## NEK8 – Serine/threonine-protein kinase Nek8 in Homo sapiens

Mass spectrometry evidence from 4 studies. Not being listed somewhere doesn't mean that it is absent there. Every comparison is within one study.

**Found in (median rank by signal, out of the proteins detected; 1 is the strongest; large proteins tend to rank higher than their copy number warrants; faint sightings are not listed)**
1321N1 cells | no. 7000 of 11000 (1 study)

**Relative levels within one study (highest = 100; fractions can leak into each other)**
COG-LL-402h cells 100, NALM-16 cells 78, ALL-PO cells 66, KOPN-8 cells 63, down to A3 cells 16

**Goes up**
palbociclib (7 days) vs DMSO, in serum-containing medium, in human MDA-MB-231 breast cancer cells: 1.4-fold (n=2)

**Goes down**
reconditioning with whole blood vs decellularized, in tissue-engineered human veins: 1.8-fold (n=15)